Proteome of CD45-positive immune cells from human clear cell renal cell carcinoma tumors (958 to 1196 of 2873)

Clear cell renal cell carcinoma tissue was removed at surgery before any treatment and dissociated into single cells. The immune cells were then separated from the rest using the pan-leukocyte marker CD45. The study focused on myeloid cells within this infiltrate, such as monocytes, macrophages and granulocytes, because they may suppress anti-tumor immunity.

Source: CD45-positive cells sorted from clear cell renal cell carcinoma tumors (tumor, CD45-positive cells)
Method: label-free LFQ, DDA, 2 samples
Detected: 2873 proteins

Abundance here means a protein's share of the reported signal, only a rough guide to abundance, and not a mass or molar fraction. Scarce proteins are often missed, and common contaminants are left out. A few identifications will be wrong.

ANXA7 (Annexin A7): 100 ppm; RPS6 (Small ribosomal subunit protein eS6): 100 ppm; DDB1 (DNA damage-binding protein 1): 100 ppm; CD47 (Leukocyte surface antigen CD47): 100 ppm; SRSF9 (Serine/arginine-rich splicing factor 9): 100 ppm, found in 1 of 2; FABP5 (Fatty acid-binding protein 5): 100 ppm; LAMA5 (Laminin subunit alpha-5): 100 ppm; STIM1 (Stromal interaction molecule 1): 100 ppm; GLB1 (Beta-galactosidase): 99 ppm; GRB2 (Growth factor receptor-bound protein 2): 99 ppm; PSMD13 (26S proteasome non-ATPase regulatory subunit 13): 99 ppm; NDUFV1 (NADH dehydrogenase [ubiquinone] flavoprotein 1, mitochondrial): 99 ppm; RPL14 (Large ribosomal subunit protein eL14): 98 ppm; SNRPA1 (U2 small nuclear ribonucleoprotein A'): 98 ppm; CHMP1B (Charged multivesicular body protein 1b): 98 ppm; CCAR1 (Cell division cycle and apoptosis regulator protein 1): 98 ppm; PITRM1 (Presequence protease, mitochondrial): 98 ppm, found in 1 of 2; HBZ (Hemoglobin subunit zeta): 98 ppm, found in 1 of 2; ATP6V1H (V-type proton ATPase subunit H): 98 ppm; RPS17 (Small ribosomal subunit protein eS17): 98 ppm; TMT1A (Thiol S-methyltransferase TMT1A): 97 ppm, found in 1 of 2; SLC2A3/SLC2A14 (Solute carrier family 2, facilitated glucose transporter member 3): 97 ppm; SP100 (Nuclear autoantigen Sp-100): 97 ppm; CISD1 (CDGSH iron-sulfur domain-containing protein 1): 97 ppm, found in 1 of 2; SERPIND1 (Heparin cofactor 2): 97 ppm; SMARCC2 (SWI/SNF complex subunit SMARCC2): 97 ppm, found in 1 of 2.
PSMC5 (26S proteasome regulatory subunit 8): 96 ppm; AP2A1 (AP-2 complex subunit alpha-1): 96 ppm; RAC1/RAC3 (Ras-related C3 botulinum toxin substrate 1): 96 ppm; RUVBL2 (RuvB-like 2): 96 ppm; TMED5 (Transmembrane emp24 domain-containing protein 5): 96 ppm; CFD (Complement factor D): 96 ppm, found in 1 of 2; GCDH (Glutaryl-CoA dehydrogenase, mitochondrial): 96 ppm, found in 1 of 2; CHMP2A (Charged multivesicular body protein 2a): 96 ppm; SCIN (Scinderin): 95 ppm, found in 1 of 2; TXNDC12 (Thioredoxin domain-containing protein 12): 95 ppm; GCLM (Glutamate--cysteine ligase regulatory subunit): 95 ppm, found in 1 of 2; F10 (Coagulation factor X): 95 ppm, found in 1 of 2; NDUFA7 (NADH dehydrogenase [ubiquinone] 1 alpha subcomplex subunit 7): 95 ppm, found in 1 of 2; CES1 (Liver carboxylesterase 1): 95 ppm; BCKDHA (2-oxoisovalerate dehydrogenase subunit alpha, mitochondrial): 95 ppm, found in 1 of 2; MESD (LRP chaperone MESD): 95 ppm, found in 1 of 2; EIF2S1 (Eukaryotic translation initiation factor 2 subunit 1): 94 ppm; PCBP2 (Poly(rC)-binding protein 2): 94 ppm; PSMA7 (Proteasome subunit alpha type-7): 93 ppm; PLSCR1 (Phospholipid scramblase 1): 93 ppm; PNN (Pinin): 93 ppm; MAGOH/MAGOHB (Protein mago nashi homolog): 93 ppm; ILK (Scaffold protein ILK): 93 ppm; SLC25A20 (Mitochondrial carnitine/acylcarnitine carrier protein): 92 ppm; RPS27 (Small ribosomal subunit protein eS27): 92 ppm; ANP32B (Acidic leucine-rich nuclear phosphoprotein 32 family member B): 92 ppm.
MTCH2 (Mitochondrial carrier homolog 2): 92 ppm, found in 1 of 2; M6PR (Cation-dependent mannose-6-phosphate receptor): 92 ppm, found in 1 of 2; RPS14 (Small ribosomal subunit protein uS11): 92 ppm; LRRC59 (Leucine-rich repeat-containing protein 59): 91 ppm; CTNND1 (Catenin delta-1): 91 ppm, found in 1 of 2; DNAJA2 (DnaJ homolog subfamily A member 2): 91 ppm; ACTL6A (Actin-like protein 6A): 90 ppm; PCCA (Propionyl-CoA carboxylase alpha chain, mitochondrial): 90 ppm, found in 1 of 2; NDUFS2 (NADH dehydrogenase [ubiquinone] iron-sulfur protein 2, mitochondrial): 90 ppm; ELAVL1 (ELAV-like protein 1): 90 ppm; ALDH4A1 (Delta-1-pyrroline-5-carboxylate dehydrogenase, mitochondrial): 90 ppm, found in 1 of 2; SSR4 (Translocon-associated protein subunit delta): 89 ppm; SAMM50 (Sorting and assembly machinery component 50 homolog): 89 ppm; PPA1 (Inorganic pyrophosphatase): 89 ppm; PSMD12 (26S proteasome non-ATPase regulatory subunit 12): 89 ppm; PYCARD (Apoptosis-associated speck-like protein containing a CARD): 88 ppm; RBM8A (RNA-binding protein 8A): 88 ppm; RAB31 (Ras-related protein Rab-31): 88 ppm; SRSF2 (Serine/arginine-rich splicing factor 2): 87 ppm; DNAJC3 (DnaJ homolog subfamily C member 3): 87 ppm; SERPINF1 (Pigment epithelium-derived factor): 87 ppm, found in 1 of 2; MAPRE2 (Microtubule-associated protein RP/EB family member 2): 87 ppm; SPCS3 (Signal peptidase complex subunit 3): 87 ppm; ATG7 (Ubiquitin-like modifier-activating enzyme ATG7): 87 ppm; CA3 (Carbonic anhydrase 3): 87 ppm, found in 1 of 2; NDUFS5 (NADH dehydrogenase [ubiquinone] iron-sulfur protein 5): 87 ppm, found in 1 of 2.
PSMB8 (Proteasome subunit beta type-8): 86 ppm, found in 1 of 2; LPP (Lipoma-preferred partner): 86 ppm; RTN1 (Reticulon-1): 86 ppm; ATP5ME (ATP synthase F(0) complex subunit e, mitochondrial): 86 ppm, found in 1 of 2; USP5 (Ubiquitin carboxyl-terminal hydrolase 5): 86 ppm; CASP1 (Caspase-1): 86 ppm; ASPH (Aspartyl/asparaginyl beta-hydroxylase): 86 ppm, found in 1 of 2; COPG1 (Coatomer subunit gamma-1): 85 ppm; COPE (Coatomer subunit epsilon): 85 ppm; RPS26/RPS26P11 (Small ribosomal subunit protein eS26): 85 ppm; MIF (Macrophage migration inhibitory factor): 85 ppm; NT5C2 (Cytosolic purine 5'-nucleotidase): 85 ppm; ACAD9 (Complex I assembly factor ACAD9, mitochondrial): 85 ppm, found in 1 of 2; PSMC4 (26S proteasome regulatory subunit 6B): 85 ppm; PGRMC1 (Membrane-associated progesterone receptor component 1): 85 ppm, found in 1 of 2; ACOT1 (Acyl-coenzyme A thioesterase 1): 85 ppm, found in 1 of 2; SEC13 (Protein SEC13 homolog): 84 ppm; SF3B2 (Splicing factor 3B subunit 2): 84 ppm, found in 1 of 2; UBR4 (E3 ubiquitin-protein ligase UBR4): 83 ppm; PECAM1 (Platelet endothelial cell adhesion molecule): 83 ppm, found in 1 of 2; NUP93 (Nuclear pore complex protein Nup93): 83 ppm, found in 1 of 2; STK4 (Serine/threonine-protein kinase 4): 83 ppm; STIP1 (Stress-induced-phosphoprotein 1): 83 ppm; RPL32 (Large ribosomal subunit protein eL32): 83 ppm; C1S (Complement C1s subcomponent): 83 ppm, found in 1 of 2; IGHV3-74/IGHV3-66/IGHV3-30-3/… (Immunoglobulin heavy variable 3-74): 83 ppm.
PNP (Purine nucleoside phosphorylase): 83 ppm; ACADSB (Short/branched chain specific acyl-CoA dehydrogenase, mitochondrial): 82 ppm, found in 1 of 2; NUP62 (Nuclear pore glycoprotein p62): 82 ppm; IPO5 (Importin-5): 82 ppm; SUPT16H (FACT complex subunit SPT16): 82 ppm; HLA-DQB1 (HLA class II histocompatibility antigen, DQ beta 1 chain): 82 ppm, found in 1 of 2; VAMP3 (Vesicle-associated membrane protein 3): 82 ppm, found in 1 of 2; PTGS1 (Prostaglandin G/H synthase 1): 81 ppm, found in 1 of 2; RAB18 (Ras-related protein Rab-18): 81 ppm; PSMD11 (26S proteasome non-ATPase regulatory subunit 11): 81 ppm; FDXR (NADPH:adrenodoxin oxidoreductase, mitochondrial): 81 ppm; RPL24 (Large ribosomal subunit protein eL24): 81 ppm; TMED4 (Transmembrane emp24 domain-containing protein 4): 81 ppm; TNFAIP8 (Tumor necrosis factor alpha-induced protein 8): 80 ppm; HINT2 (Adenosine 5'-monophosphoramidase HINT2): 80 ppm; RPL22 (Large ribosomal subunit protein eL22): 80 ppm; DTYMK (Thymidylate kinase): 80 ppm; ABHD14B (Putative protein-lysine deacylase ABHD14B): 80 ppm; UBE2D2/UBE2D3/UBE2D4/… (Ubiquitin-conjugating enzyme E2 D2): 80 ppm; TUBA1C (Tubulin alpha-1C chain): 79 ppm; CLYBL (Citramalyl-CoA lyase, mitochondrial): 79 ppm; FKBP1A (Peptidyl-prolyl cis-trans isomerase FKBP1A): 79 ppm; PAICS (Bifunctional phosphoribosylaminoimidazole carboxylase/phosphoribosylaminoimidazole succinocarboxamide synthetase): 79 ppm; RAB32 (Ras-related protein Rab-32): 79 ppm; SNRPF (Small nuclear ribonucleoprotein F): 79 ppm, found in 1 of 2; PICALM (Phosphatidylinositol-binding clathrin assembly protein): 79 ppm.
C1QC (Complement C1q subcomponent subunit C): 78 ppm; SCARB2 (Lysosome membrane protein 2): 78 ppm, found in 1 of 2; TIMM9 (Mitochondrial import inner membrane translocase subunit Tim9): 78 ppm, found in 1 of 2; PSMA5 (Proteasome subunit alpha type-5): 78 ppm, found in 1 of 2; LAMA1 (Laminin subunit alpha-1): 78 ppm, found in 1 of 2; CRYL1 (Lambda-crystallin homolog): 77 ppm; RPS20 (Small ribosomal subunit protein uS10): 77 ppm; STAT3 (Signal transducer and activator of transcription 3): 77 ppm; STT3A (Dolichyl-diphosphooligosaccharide--protein glycosyltransferase subunit STT3A): 77 ppm; SUMO2/SUMO4 (Small ubiquitin-related modifier 2): 77 ppm, found in 1 of 2; APOD (Apolipoprotein D): 77 ppm; GNS (N-acetylglucosamine-6-sulfatase): 76 ppm, found in 1 of 2; OCIAD1 (OCIA domain-containing protein 1): 76 ppm; FCER1G (High affinity immunoglobulin epsilon receptor subunit gamma): 76 ppm; RPL21 (Large ribosomal subunit protein eL21): 76 ppm; BUB3 (Mitotic checkpoint protein BUB3): 76 ppm; HPRT1 (Hypoxanthine-guanine phosphoribosyltransferase): 76 ppm; SRSF6 (Serine/arginine-rich splicing factor 6): 76 ppm, found in 1 of 2; CAPN1 (Calpain-1 catalytic subunit): 75 ppm; CPPED1 (Serine/threonine-protein phosphatase CPPED1): 75 ppm; NDUFAB1 (Acyl carrier protein, mitochondrial): 75 ppm; RPL17 (Large ribosomal subunit protein uL22): 74 ppm; PLIN3 (Perilipin-3): 74 ppm, found in 1 of 2; FLNB (Filamin-B): 74 ppm; CPT1A (Carnitine O-palmitoyltransferase 1, liver isoform): 74 ppm, found in 1 of 2; ARF5 (ADP-ribosylation factor 5): 73 ppm.
RBM39 (RNA-binding protein 39): 73 ppm; SEC61A1 (Protein transport protein Sec61 subunit alpha isoform 1): 73 ppm; ECM1 (Extracellular matrix protein 1): 72 ppm; GBE1 (1,4-alpha-glucan-branching enzyme): 72 ppm; CSNK2B (Casein kinase II subunit beta): 72 ppm; RAB8B (Ras-related protein Rab-8B): 72 ppm; ALYREF (THO complex subunit 4): 72 ppm; ATP6V0A1 (V-type proton ATPase 116 kDa subunit a 1): 72 ppm; RPS10 (Small ribosomal subunit protein eS10): 71 ppm; ELOB (Elongin-B): 71 ppm; ITGB1 (Integrin beta-1): 71 ppm, found in 1 of 2; GNAQ (Guanine nucleotide-binding protein G(q) subunit alpha): 71 ppm; GARS1 (Glycine--tRNA ligase): 70 ppm; TRAP1 (Heat shock protein 75 kDa, mitochondrial): 70 ppm, found in 1 of 2; LAMTOR1 (Ragulator complex protein LAMTOR1): 70 ppm; PXN (Paxillin): 70 ppm; ZNF22 (Zinc finger protein 22): 70 ppm; NACA (Nascent polypeptide-associated complex subunit alpha): 70 ppm; RBBP7 (Histone-binding protein RBBP7): 70 ppm; LUM (Lumican): 70 ppm, found in 1 of 2; SACM1L (Phosphatidylinositol-3-phosphatase SAC1): 70 ppm; PACSIN2 (Protein kinase C and casein kinase substrate in neurons protein 2): 70 ppm; SAP18 (Histone deacetylase complex subunit SAP18): 70 ppm, found in 1 of 2; SLIRP (SRA stem-loop-interacting RNA-binding protein, mitochondrial): 69 ppm; LCP2 (Lymphocyte cytosolic protein 2): 69 ppm; MOGS (Mannosyl-oligosaccharide glucosidase): 69 ppm.
USP15 (Ubiquitin carboxyl-terminal hydrolase 15): 69 ppm, found in 1 of 2; RPA1 (Replication protein A 70 kDa DNA-binding subunit): 69 ppm; C1QA (Complement C1q subcomponent subunit A): 69 ppm; DKC1 (H/ACA ribonucleoprotein complex subunit DKC1): 69 ppm; NAGA (Alpha-N-acetylgalactosaminidase): 69 ppm, found in 1 of 2; RAB21 (Ras-related protein Rab-21): 69 ppm; NAPSA (Napsin-A): 69 ppm, found in 1 of 2; BCAT2 (Branched-chain-amino-acid aminotransferase, mitochondrial): 68 ppm, found in 1 of 2; RPL13 (Large ribosomal subunit protein eL13): 68 ppm; RAD23B (UV excision repair protein RAD23 homolog B): 68 ppm, found in 1 of 2; MYH14 (Myosin-14): 68 ppm; RAB35 (Ras-related protein Rab-35): 68 ppm; ILVBL (2-hydroxyacyl-CoA lyase 2): 68 ppm, found in 1 of 2; CELF2 (CUGBP Elav-like family member 2): 68 ppm; ARRB1 (Beta-arrestin-1): 68 ppm; TIMM13 (Mitochondrial import inner membrane translocase subunit Tim13): 68 ppm; RCC2 (Protein RCC2): 68 ppm; TPD52L2 (Tumor protein D54): 68 ppm; NUDT21 (Cleavage and polyadenylation specificity factor subunit 5): 67 ppm; CLINT1 (Clathrin interactor 1): 67 ppm; ALDH18A1 (Delta-1-pyrroline-5-carboxylate synthase): 67 ppm, found in 1 of 2; CBX5 (Chromobox protein homolog 5): 67 ppm, found in 1 of 2; NDUFS4 (NADH dehydrogenase [ubiquinone] iron-sulfur protein 4, mitochondrial): 66 ppm, found in 1 of 2; NDUFA12 (NADH dehydrogenase [ubiquinone] 1 alpha subcomplex subunit 12): 66 ppm; TMX1 (Thioredoxin-related transmembrane protein 1): 66 ppm; SEPTIN5 (Septin-5): 66 ppm, found in 1 of 2.
RBM25 (RNA-binding protein 25): 66 ppm, found in 1 of 2; AMBP (Protein AMBP): 65 ppm; MACROH2A2 (Core histone macro-H2A.2): 65 ppm, found in 1 of 2; PAK2 (Serine/threonine-protein kinase PAK 2): 65 ppm; CBX3 (Chromobox protein homolog 3): 65 ppm; THY1 (Thy-1 membrane glycoprotein): 65 ppm, found in 1 of 2; PGLS (6-phosphogluconolactonase): 65 ppm; PSMA4 (Proteasome subunit alpha type-4): 65 ppm, found in 1 of 2; AHNAK2 (Protein AHNAK2): 64 ppm, found in 1 of 2; EWSR1 (RNA-binding protein EWS): 64 ppm, found in 1 of 2; SAR1A (Small COPII coat GTPase SAR1A): 64 ppm; SRRT (Serrate RNA effector molecule homolog): 64 ppm; CXCL5 (C-X-C motif chemokine 5): 64 ppm, found in 1 of 2; AK1 (Adenylate kinase isoenzyme 1): 63 ppm, found in 1 of 2; POR (NADPH--cytochrome P450 reductase): 63 ppm; RCN2 (Reticulocalbin-2): 63 ppm; FCGR2A (Low affinity immunoglobulin gamma Fc region receptor II-a): 63 ppm; ATAD3A (ATPase family AAA domain-containing protein 3A): 63 ppm, found in 1 of 2; ACSF2 (Medium-chain acyl-CoA ligase ACSF2, mitochondrial): 63 ppm; CD9 (CD9 antigen): 63 ppm; NUP98 (Nuclear pore complex protein Nup98-Nup96): 63 ppm, found in 1 of 2; LETM1 (Mitochondrial proton/calcium exchanger protein): 63 ppm, found in 1 of 2; ANP32E (Acidic leucine-rich nuclear phosphoprotein 32 family member E): 63 ppm; CYB5B (Cytochrome b5 type B): 63 ppm, found in 1 of 2; UBTF (Nucleolar transcription factor 1): 63 ppm, found in 1 of 2; P4HA1 (Prolyl 4-hydroxylase subunit alpha-1): 62 ppm.
DCTN1 (Dynactin subunit 1): 62 ppm; MCCC2 (Methylcrotonoyl-CoA carboxylase beta chain, mitochondrial): 62 ppm; JCHAIN (Immunoglobulin J chain): 62 ppm; IMPDH1 (Inosine-5'-monophosphate dehydrogenase 1): 62 ppm; SNX3 (Sorting nexin-3): 62 ppm.